## PF3D7_1243100 (Zinc finger protein, putative) in Plasmodium falciparum

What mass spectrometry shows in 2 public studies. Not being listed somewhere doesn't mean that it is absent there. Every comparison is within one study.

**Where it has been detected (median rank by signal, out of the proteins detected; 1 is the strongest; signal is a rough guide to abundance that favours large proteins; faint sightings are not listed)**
cultured cells (Plasmodium falciparum with Homo sapiens)  no. 1200 of 2500 (1 study)
cultured cells  no. 2700 of 4200 (1 study)
gametocytes  no. 3000 of 4300 (1 study)